Title: Homo sapiens CCNH – Cyclin-H

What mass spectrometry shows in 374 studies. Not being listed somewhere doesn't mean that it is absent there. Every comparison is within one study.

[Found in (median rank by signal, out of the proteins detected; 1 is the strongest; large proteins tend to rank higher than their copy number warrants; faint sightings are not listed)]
LM2 cells  no. 1900 of 7400 (1 study)
IMR-90 cells  no. 2000 of 7500 (1 study)
iPSC-derived dopaminergic neurons  no. 2200 of 8800 (1 study)
KM12L4a cells  no. 1800 of 5600 (1 study)
KM12SM cells  no. 2000 of 6700 (1 study)
MDA-MB-231-LM2 cells  no. 1900 of 5600 (1 study)
fibroblasts (Homo sapiens with Human betaherpesvirus 5)  no. 2100 of 6900 (1 study)
143B cells  no. 1700 of 4500 (1 study)
KM12C cells  no. 2200 of 6800 (1 study)
RKO cells  no. 2200 of 5900 (5 studies, 1200 to 3400)
mammary epithelial and breast cancer cell lines  no. 1900 of 4300 (1 study)
U2OS cells  no. 2700 of 7400 (9 studies, middle half 2300 to 4100)
bronchial epithelial cells (Homo sapiens with Severe acute respiratory syndrome coronavirus 2)  no. 2400 of 5400 (1 study)
NALM-6 cells  no. 3000 of 8100 (1 study)
GSC456 glioblastoma stem cells  no. 2800 of 7000 (1 study)
T47D cells  no. 2500 of 5600 (1 study)
low-grade serous ovarian cancer cells  no. 1900 of 3400 (1 study)
kidney tubular epithelial cells  no. 3200 of 9200 (1 study)
RC-K8 cells  no. 3000 of 7800 (1 study)
OCI-Ly1 cells  no. 3000 of 7900 (1 study)
melanoma cells  no. 3000 of 7400 (1 study)
HT-1080 cells  no. 3200 of 8500 (2 studies, 3100 to 3300)
A375R cells  no. 2600 of 5600 (1 study)
1BR3-hTERT cells  no. 3000 of 7400 (1 study)
SW480 cells  no. 3000 of 6900 (7 studies, 1700 to 4100)
MEL202 R625G-DEG cells  no. 3200 of 7900 (1 study)
trophectoderm-like cells  no. 3400 of 8600 (1 study)
NCI-H2030 cells  no. 2700 of 5600 (2 studies, 1700 to 3700)
valve interstitial cells  no. 3200 of 7600 (1 study)
SK-MEL-2 cells  no. 3000 of 6600 (1 study)
SW620 cells  no. 3000 of 6800 (3 studies, 2200 to 4400)
AML cells  no. 3000 of 6600 (1 study)
ovarian clear cell carcinoma cells  no. 2900 of 6100 (1 study)
Kasumi-1 cells  no. 2400 of 4200 (1 study)
UM-UC-3 cells  no. 2700 of 5200 (1 study)
A549 cells (Homo sapiens with Influenza A virus)  no. 3400 of 8600 (3 studies, 3000 to 5800)
mobilized peripheral blood CD34+ cells  no. 3400 of 8300 (1 study)
lymphoma cell lines  no. 3600 of 9100 (1 study)
DLD-1 cells  no. 3300 of 7800 (4 studies, 1800 to 4900)
HaCaT cells  no. 3500 of 8400 (3 studies, 3400 to 4900)
bronchial epithelial cells  no. 2800 of 5500 (1 study)
Flp-In 293 cells  no. 3400 of 7700 (1 study)
A549 cells (Homo sapiens with Human adenovirus C serotype 5)  no. 2900 of 5600 (1 study)
SK-BR-3 cells  no. 2900 of 5600 (1 study)
U1 cells (Homo sapiens with Human immunodeficiency virus 1)  no. 3100 of 6400 (1 study)
A673 cells  no. 3100 of 6300 (1 study)
U937 cells  no. 3200 of 6800 (2 studies, 3200 to 3300)
MIA PaCa-2 cells  no. 3000 of 6100 (7 studies, 2500 to 3800)
SK-MEL-28 cells  no. 4000 of 11000 (1 study)
K029A cells  no. 3100 of 6300 (1 study)
SUM159PT cells  no. 2900 of 5600 (5 studies, 2600 to 3500)
SK-N-BE(2) cells  no. 3400 of 7600 (1 study)
HAP1 cells  no. 3300 of 7100 (10 studies, middle half 2800 to 3400)
SW1463 cells  no. 3700 of 8600 (1 study)
A375 cells  no. 3300 of 6800 (7 studies, 3000 to 4700)
LS174T cells  no. 3100 of 6000 (1 study)
SK-MEL-147 cells  no. 3500 of 8000 (1 study)
K562 cells  no. 3300 of 6900 (17 studies, middle half 2900 to 3800)
OE33 cells  no. 2700 of 4600 (2 studies, 2300 to 3100)
iPSC-derived endothelial cells  no. 3300 of 6700 (1 study)
MDA-MB-231 cells  no. 3000 of 5700 (14 studies, middle half 2600 to 3400)
hESC-derived organoids  no. 3400 of 7200 (1 study)
SU.86.86 cells  no. 3600 of 7900 (1 study)
Panc 10.05 cells  no. 3000 of 5500 (1 study)
HEK293A cells  no. 2700 of 4400 (1 study)
MCF-7 cells  no. 3500 of 7400 (11 studies, middle half 3300 to 4000)
H460 cells  no. 3300 of 6500 (1 study)
Ramos cells  no. 3400 of 6700 (2 studies, 2300 to 4500)
Ewing sarcoma cells  no. 3500 of 7300 (1 study)
SNU-423 cells  no. 3300 of 6600 (1 study)
A-498 cells  no. 3500 of 7400 (1 study)
HCT116 cells  no. 3400 of 6700 (18 studies, middle half 3100 to 3800)
HL-60 cells  no. 2800 of 4600 (2 studies, 2500 to 3100)
DAOY cells  no. 3200 of 5900 (2 studies, 3000 to 3400)
DU145 cells  no. 3200 of 6000 (1 study)
mesangial cells  no. 3400 of 6800 (1 study)
A549-hACE2 cells (Homo sapiens with Severe acute respiratory syndrome coronavirus 2)  no. 3400 of 6700 (1 study)
fibroblasts  no. 3600 of 7300 (3 studies, 3300 to 4000)
AsPC-1 cells  no. 3400 of 6700 (1 study)
renal proximal tubular epithelial cells (Homo sapiens with BK polyomavirus)  no. 3600 of 7500 (1 study)
Flp-In T-REx 293 cells  no. 3800 of 8300 (1 study)
A2780 cells  no. 3700 of 7600 (2 studies, 3400 to 3900)
A549-hACE2 cells  no. 3500 of 6700 (1 study)
NCI-H1975 cells  no. 3800 of 7900 (1 study)
renal proximal tubular epithelial cells  no. 3700 of 7500 (1 study)
testis  no. 3200 of 5700 (1 study)
MD55A3 cells  no. 3700 of 7700 (1 study)
KYSE-270 cells  no. 3900 of 8300 (1 study)
A431 cells  no. 3800 of 8000 (2 studies, 3600 to 4000)
NCI-H1568 cells  no. 3600 of 7200 (1 study)
SK-MEL-239 cells  no. 2900 of 4700 (1 study)
embryonic stem cells  no. 3600 of 7200 (5 studies, 2900 to 4100)
BLM cells  no. 3800 of 7700 (1 study)
cultured breast cell line  no. 3600 of 6900 (1 study)
GAMG cells  no. 3600 of 7000 (2 studies, 3100 to 4200)
urothelial cells (Homo sapiens with BK polyomavirus)  no. 3800 of 7500 (1 study)
leukemic stem/progenitor cells  no. 3800 of 7800 (1 study)
Jurkat cells  no. 3700 of 7100 (10 studies, middle half 3100 to 3700)
A549-ACE2 cells  no. 3300 of 5700 (2 studies)
cultured cancer cells  no. 4000 of 8300 (1 study)
tumor pericytes  no. 3300 of 5600 (1 study)
urothelial cells  no. 3800 of 7500 (1 study)
1321N1 cells  no. 4600 of 11000 (1 study)
bronchial epithelial cells (Homo sapiens with Severe acute respiratory syndrome-related coronavirus)  no. 3200 of 5400 (1 study)
EGI-1 cells  no. 3400 of 5800 (1 study)
induced pluripotent stem cells  no. 3900 of 7900 (10 studies, middle half 3800 to 4600)
Caco-2 cells  no. 3700 of 6800 (3 studies, 2500 to 4400)
A549-ACE2 cells (Homo sapiens with Severe acute respiratory syndrome coronavirus 2)  no. 3500 of 6300 (1 study)
PANC-1 cells  no. 3900 of 7800 (3 studies, 3000 to 4600)
Burkitt lymphoma tumor  no. 3100 of 4900 (1 study)
HUVEC-CS cells  no. 3400 of 5900 (1 study)
colorectal cancer organoids  no. 3600 of 6400 (1 study)
liver sinusoidal endothelial cells  no. 3700 of 6800 (1 study)
THP-1 cells  no. 3500 of 6100 (4 studies, 2200 to 4400)
EA.hy926 cells  no. 4000 of 7900 (2 studies, 3900 to 4000)
HaCaT cells (Homo sapiens with Human alphaherpesvirus 1)  no. 3700 of 6600 (1 study)
LM3 cells  no. 3300 of 5300 (1 study)
HEK293T cells  no. 3800 of 7200 (19 studies, middle half 2700 to 4300)
22Rv1 cells  no. 3400 of 5500 (2 studies, 2700 to 4000)
KBM-7 cells  no. 3900 of 7500 (1 study)
bone marrow mesenchymal stem cells  no. 3000 of 4400 (2 studies, 1100 to 4900)
HFFF-TERT fibroblasts (Homo sapiens with Human betaherpesvirus 5)  no. 4000 of 7800 (1 study)
A549 cells (Homo sapiens with Influenza B virus)  no. 3300 of 5300 (1 study)
CD4+ CAR-T cells  no. 3300 of 5100 (1 study)
TEX cells  no. 3800 of 6800 (1 study)
JeKo-1 cells  no. 3400 of 5500 (1 study)
TIG-3 cells  no. 3800 of 6700 (1 study)
foreskin fibroblasts  no. 4400 of 9000 (1 study)
OECM-1 cells  no. 3800 of 6700 (1 study)
Hep3B2.1-7 cells  no. 3700 of 6600 (1 study)
H1299 cells  no. 4000 of 7500 (2 studies, 3900 to 4100)
SK-N-BE(2)-C cells  no. 3200 of 4700 (1 study)
MV4-11 cells  no. 4300 of 8400 (2 studies, 4100 to 4400)
MCF7 and T47D cells  no. 4000 of 7400 (1 study)
SW1990 cells  no. 3900 of 7000 (1 study)
bladder cancer cell lines  no. 3300 of 4900 (1 study)
embryoid bodies  no. 4600 of 9500 (1 study)
UT-7 cells  no. 3600 of 5900 (1 study)
GP2d cells  no. 3700 of 6200 (1 study)
OVCAR-8 cells  no. 3800 of 6600 (1 study)
fibroblasts (Homo sapiens with Murine respirovirus)  no. 4000 of 7300 (1 study)
MFM223 and MDA-MB-231 cells  no. 3900 of 6900 (1 study)
NCI-H929 cells  no. 4400 of 8500 (1 study)
AC16 cells  no. 3900 of 6500 (2 studies, 3300 to 4400)
LPS141 cells  no. 3900 of 6600 (1 study)
SNU-C5 cells (Homo sapiens with Escherichia coli)  no. 4600 of 9100 (1 study)
HT-29 cells  no. 4600 of 9100 (3 studies, 2700 to 5400)
JJN-3 cells  no. 4400 of 8400 (1 study)
BT-474 cells  no. 4200 of 7700 (2 studies, 3000 to 5500)
U-87 MG cells  no. 4300 of 7900 (2 studies, 4300 to 4400)
HEK293 cells  no. 4100 of 7200 (24 studies, middle half 3300 to 4600)
ARPE-19 cells  no. 4400 of 8300 (1 study)
HepG2 cells  no. 4300 of 7800 (12 studies, middle half 3800 to 4700)
SNU-C5 cells  no. 4400 of 8000 (1 study)
HCT-15 cells  no. 3600 of 5400 (1 study)
osteosarcoma cells  no. 4100 of 7100 (1 study)
BT-549 cells  no. 3900 of 6100 (2 studies, 3200 to 4600)
OV81.2 cells  no. 4200 of 7200 (1 study)
N/TERT-1 keratinocytes  no. 4100 of 6900 (1 study)
LX-2 cells  no. 4200 of 7300 (2 studies, 4000 to 4500)
SH-SY5Y cells  no. 4600 of 8400 (9 studies, middle half 3500 to 4700)
HFFF-TERT fibroblasts (Homo sapiens with human cytomegalovirus)  no. 4300 of 7300 (1 study)
SEM cells  no. 4500 of 8100 (1 study)
cancer cell lines  no. 4200 of 6900 (2 studies, 4100 to 4300)
293T cells  no. 4400 of 7600 (1 study)
QBI-293 cells  no. 4200 of 7000 (1 study)
THP-1 macrophages  no. 3800 of 5600 (1 study)
A549 cells  no. 4300 of 7300 (15 studies, middle half 3600 to 4700)
differentiated neural progenitor cells  no. 3900 of 5900 (1 study)
LNCaP cells  no. 4400 of 7600 (2 studies, 3200 to 5600)
HMC3 cells  no. 4500 of 8100 (2 studies, 3600 to 5500)
naive T cells  no. 3700 of 5400 (1 study)
Huh7 cells (Homo sapiens with Severe acute respiratory syndrome coronavirus 2)  no. 4400 of 7600 (1 study)
293T cells (Homo sapiens with Severe acute respiratory syndrome coronavirus 2)  no. 4400 of 7600 (1 study)
umbilical vein endothelial cells  no. 4100 of 6500 (1 study)
cervical squamous cell carcinoma cells  no. 4100 of 6300 (1 study)
T-REx-293 cells  no. 4800 of 8900 (1 study)
LNCaP AI cells  no. 4200 of 6700 (1 study)
iPSC-derived cardiomyocytes  no. 5400 of 11000 (1 study)
PSN1 cells  no. 4800 of 8900 (1 study)
WM239A cells  no. 4400 of 7200 (1 study)
Huh7 cells  no. 4500 of 7500 (8 studies, middle half 4300 to 5000)
OPM-2 cells  no. 4700 of 8100 (1 study)
KM12 cells  no. 4300 of 6700 (1 study)
fibroblasts (Homo sapiens with human cytomegalovirus)  no. 4200 of 6600 (1 study)
Caco-2 cells (Homo sapiens with Severe acute respiratory syndrome coronavirus 2)  no. 4500 of 7400 (1 study)
SIG-M5 cells  no. 4000 of 5800 (1 study)
MM6 cells  no. 4000 of 5900 (1 study)
giant cell tumor of bone cells  no. 4400 of 7000 (1 study)
NB1 cells  no. 4800 of 8300 (2 studies, 4700 to 4900)
MDA-MB-468 cells  no. 4300 of 6700 (3 studies, 2500 to 4400)
Calu-3 cells (Homo sapiens with Severe acute respiratory syndrome coronavirus 2)  no. 4500 of 7400 (3 studies, 4000 to 5100)
patient-derived tumoroids  no. 4300 of 6600 (1 study)
MCF10A cells  no. 4300 of 6800 (4 studies, 2500 to 5400)
HMy2.C1R cells  no. 4700 of 7700 (1 study)
BT-20 cells  no. 4800 of 8100 (1 study)
colon cancer cells  no. 4200 of 6100 (1 study)
HEK293 Flp-In cells  no. 4900 of 8400 (1 study)
LS1034 cells  no. 4800 of 7900 (1 study)
iPSC-derived neural cells  no. 4900 of 8300 (1 study)
iPSC-derived macrophages  no. 5200 of 9100 (1 study)
Calu-3 cells  no. 4700 of 7400 (2 studies, 4300 to 5000)
BE(2)-C cells  no. 4700 of 7400 (1 study)
LP-1 cells  no. 4900 of 8100 (1 study)
lentoid bodies  no. 5100 of 8700 (1 study)
OVCAR-3 cells  no. 5100 of 8700 (2 studies)
MEG-01 cells  no. 4700 of 7300 (2 studies, 4300 to 5100)
SaOS-2 cells  no. 4600 of 7000 (1 study)
endothelial colony forming cells  no. 5100 of 8300 (1 study)
PC-3 cells  no. 4900 of 7700 (2 studies, 4400 to 5400)
MM.1S cells  no. 4800 of 7600 (2 studies, 4600 to 5100)
organotypic epidermis  no. 4600 of 6700 (1 study)
iPSC-derived retinal pigment epithelium  no. 4900 of 7600 (1 study)
LS180 cells  no. 5900 of 11000 (1 study)
HFFF2 cells (Homo sapiens with Human betaherpesvirus 5)  no. 4600 of 6800 (1 study)
peripheral blood mononuclear cells  no. 4600 of 6600 (1 study)
H441 cells  no. 4900 of 7600 (1 study)
glioma stem cells  no. 5200 of 8500 (2 studies, 4700 to 5700)
hTERT RPE-1 cells  no. 5100 of 7800 (2 studies, 5000 to 5200)
Huh7 cells (Homo sapiens with MERS coronavirus)  no. 4800 of 6900 (1 study)
mammary xenograft tumor (Homo sapiens with Mus musculus)  no. 5200 of 8100 (1 study)
Merkel cell carcinoma xenograft tumor (Homo sapiens with Mus musculus)  no. 6000 of 11000 (1 study)
kidney endothelial cells  no. 5500 of 8500 (1 study)
lung endothelial cells  no. 5500 of 8500 (1 study)
aortic endothelial cells  no. 5500 of 8600 (1 study)
brain endothelial cells  no. 5500 of 8500 (1 study)
MAST109 cells  no. 5900 of 8700 (1 study)
prostate cancer cells  no. 6200 of 9600 (1 study)
D283 Med cells  no. 6200 of 9600 (1 study)
Mast97 cells  no. 5900 of 8700 (1 study)
lung  no. 6300 of 9800 (2 studies, 5500 to 7000)
HUVEC  no. 5900 of 8500 (3 studies, 2800 to 6200)
cardiac endothelial cells  no. 5900 of 8400 (1 study)

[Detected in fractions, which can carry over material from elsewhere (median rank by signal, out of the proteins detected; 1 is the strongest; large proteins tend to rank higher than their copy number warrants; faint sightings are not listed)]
naive pluripotent stem cells, chromatin  no. 1400 of 5600 (1 study)

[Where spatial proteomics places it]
nucleus  U2OS cells, NCI-H1568 cells, NCI-H1975 cells, NCI-H2009 cells, NCI-H727 cells, Flp-In 293 cells, HEK293 cells, SGBS preadipocytes, iNeurons
nucleosol  HCC827 cells, MCF7 cells, NCI-H322 cells

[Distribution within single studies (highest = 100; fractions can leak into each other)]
SU.86.86 cells 100, KYSE-270 cells 94, COR-L24 cells 15, TT cells 9
HCT116 cells 100, U2OS cells 96, HEK293T cells 69, RPE1 cells 55
HLF cells 100, HLE cells 88, HuH-1 cells 87, Hep3B cells 67, down to SNU-387 cells 13
SK-MEL-2 cells 100, NCI-H2030 cells 90, SK-MEL-147 cells 77, NCI-H1975 cells 70, down to MCF7 cells 50
Panc 10.05 cells 100, AsPC-1 cells 89, SW1990 cells 62, MIA PaCa-2 cells 56, down to HPAC cells 33
HLF cells 100, HLE cells 89, HuH-1 cells 88, Hep3B cells 67, down to SNU-387 cells 12
fractions of HEK293T cells: whole 100, REEP5-positive ER membrane vesicles 58, microsomes 56
fractions of HEK293T cells: whole 100, SEC61b-positive ER membrane vesicles 50, microsomes 46

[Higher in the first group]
NS1 G184R vs NS1 G184 virus (dsRNA-binding mutant, F103/M106 background) [human A549 cells]: 1.6× (n=6)
osteogenic induction for 14 days vs growth medium (day 0), mock control cells [human ASC/TERT1 adipose-derived mesenchymal stem cells carrying an empty vector]: 1.7× (n=3)
EBV infection (4 days) vs uninfected [primary B cells isolated from human peripheral blood and cultured]: 1.6× (n=3)
EBV infection (7 days) vs uninfected [primary B cells isolated from human peripheral blood and cultured]: 1.4× (n=3)
EBV infection (14 days) vs uninfected [primary B cells isolated from human peripheral blood and cultured]: 1.4× (n=3)
BRG1 knockout after 8 months vs early time point [human HCT116 colorectal cancer cells]: 1.3× (n=2)
MG132 vs DMSO in complete medium [human HEK293T cells]: 1.7× (n=4)
MLN4924 vs DMSO in complete medium [human HEK293T cells]: 2.1× (n=4)
MG132 vs DMSO in cysteine-free medium [human HEK293T cells]: 2.3× (n=4)
iPSC 201B7 vs parental dermal fibroblasts [human induced pluripotent stem cells 201B7 vs human dermal fibroblasts HDF1388 in culture]: 1.9× (n=3)
CTL019 CAR-T cells (3 days) vs no CAR-T cells, non-targeting control [human JeKo-1 mantle cell lymphoma cells with CRISPR activation]: 1.6× (n=3)
chronic BRAF-inhibitor resistant vs parental, both DMSO-treated [human K029A melanoma cells]: 2× (n=3)
Semliki Forest virus infection vs mock [human THP-1 cells]: quantified only in SFV infected (n=4)

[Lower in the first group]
22Rv1 prostate cancer cells vs benign RWPE-1 cells, both in MEM [human 22Rv1 prostate cancer cells vs human RWPE-1 benign prostate epithelial cells]: 1.8× (n=3)
embryoid body differentiation vs undifferentiated stem cells [embryoid bodies differentiated from human H9 embryonic stem cells vs human H9 embryonic stem cells]: 1.4× (n=3)
DMAC1 knockout vs wild type [human HEK293T cells]: 1.5× (n=3)
narciclasine (24 h) vs DMSO [human HMC3 microglial cells]: 1.6× (n=3)
miR-940 overexpression vs control pre-miR transfection [human HT-1080 fibrosarcoma cells]: 2.1× (n=4)
Inflachromene (5 days) vs untreated [proliferative early-passage human IMR90 lung fibroblasts]: 1.5× (n=3)
DMAG-17 (3 days) vs untreated [proliferative early-passage human IMR90 lung fibroblasts]: 2× (n=3)
serum starvation (0.01% FBS, 1 day) vs complete medium [proliferative early-passage human IMR90 lung fibroblasts]: 1.6× (n=3)
Ngn2-induced neurons (18 days) vs hiPSCs [human hiPSC-derived Ngn2-induced neurons vs human hiPSCs]: 4.6× (n=2)
day 1 vs day 0 of neuronal differentiation [H9 human embryonic stem cells differentiating into induced neurons by NGN2 induction]: 1.5× (n=2)
day 2 vs day 0 of neuronal differentiation [H9 human embryonic stem cells differentiating into induced neurons by NGN2 induction]: 1.9× (n=2)
day 4 vs day 0 of neuronal differentiation [H9 human embryonic stem cells differentiating into induced neurons by NGN2 induction]: 1.7× (n=2)
day 6 vs day 0 of neuronal differentiation [H9 human embryonic stem cells differentiating into induced neurons by NGN2 induction]: 1.7× (n=2); this study has 3 more such comparisons
day 7 of neuronal induction vs undifferentiated iPSCs [human iPSC-derived cells carrying doxycycline-inducible NGN2, cultured feeder-free]: 3.4× (n=3)
day 14 of neuronal induction vs undifferentiated iPSCs [human iPSC-derived cells carrying doxycycline-inducible NGN2, cultured feeder-free]: 3.4× (n=3)
day 7 of neuronal differentiation vs undifferentiated iPSCs [human KOLF2.1J iPSCs differentiated into neurons in culture]: 4.7× (n=5)
day 10 of neuronal differentiation vs undifferentiated iPSCs [human KOLF2.1J iPSCs differentiated into neurons in culture]: 5.3× (n=5)
day 14 of neuronal differentiation vs undifferentiated iPSCs [human KOLF2.1J iPSCs differentiated into neurons in culture]: 9.4× (n=5)
day 21 of neuronal differentiation vs undifferentiated iPSCs [human KOLF2.1J iPSCs differentiated into neurons in culture]: 13× (n=5)
day 28 of neuronal differentiation vs undifferentiated iPSCs [human KOLF2.1J iPSCs differentiated into neurons in culture]: quantified only in day 0 (n=5)
day 5 vs day 0 of doxycycline-induced NGN3 differentiation [human NGN3-inducible iPSC-derived neurons (NGN3m line) differentiated in culture]: quantified only in Day 0 (n=3)
day 21 of differentiation vs day 0 iPSCs [human Ff-I01 iPSCs differentiated into hepatocyte-like cells in 2D culture]: 1.5× (n=3)
pitavastatin (24 h) vs DMSO, in BRAF-inhibitor resistant cells [human K029A melanoma cells]: 1.5× (n=3)
day 15 of differentiation vs day 0, wild type [human LUHMES cells differentiated towards neurons in culture]: 4× (n=3)
palbociclib (7 days) vs DMSO, in serum-containing medium [human MDA-MB-231 breast cancer cells]: 1.7× (n=2)
palbociclib (7 days) vs DMSO, serum-free medium for the last 24 h [human MDA-MB-231 breast cancer cells]: 1.5× (n=3)
ALKAL2 with lorlatinib vs ALKAL2 alone, 24 h [human NB1 neuroblastoma cells]: 1.4× (n=2)
FT671 vs DMSO, undifferentiated [human SH-SY5Y neuroblastoma cells]: 1.7× (n=3)
DON plus prostratin vs untreated [human U937 promonocytic cells]: 1.4× (n=3)
aging vs control [human WI-38 fibroblast cells]: 1.6×

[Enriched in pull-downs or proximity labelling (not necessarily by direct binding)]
FLAG-USP19 pull-down vs FLAG-MXRA8 pull-down [anti-FLAG pull-downs from human HEK293T cells]: 2.5× (n=4)

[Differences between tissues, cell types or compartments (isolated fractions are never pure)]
nucleus vs cytosol, resting cells [Homo sapiens CD4+ T cells]: 2.7× higher (n=3)
foreskin fibroblasts vs H9 embryonic stem cells [Homo sapiens]: 1.3× lower (n=3)
immortalized HCMEC/D3 cells vs primary HBMVEC [Homo sapiens]: 2.3× higher (n=3)
nuclear fraction vs cytoplasmic fraction [Homo sapiens HEK293F cells]: 3.9× higher (n=4)
microsomes vs cell lysate [human HEK293T cells expressing cleavable epitope-tagged REEP5]: 1.8× lower (n=3)
microsomes vs cell lysate [human HEK293T cells expressing cleavable epitope-tagged SEC61b]: 2.2× lower (n=3)
HLE cells vs PH5CH hepatocytes [Homo sapiens]: 1.6× higher (n=3)

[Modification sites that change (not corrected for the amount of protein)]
S322 phosphorylation (P51946): ionizing irradiation vs untreated, RNA-Bee lysis [human U2OS osteosarcoma cells]: 2.3× higher (n=3)
T315 phosphorylation (P51946): ionizing irradiation vs not irradiated, RICTOR knockdown [human ACHN kidney cancer cells with RICTOR shRNA]: 13× higher (n=4)
T315 phosphorylation (P51946): cisplatin for 24 h vs untreated, V5 control cells [human OVCAR5 ovarian cancer cells]: 4× lower (n=4)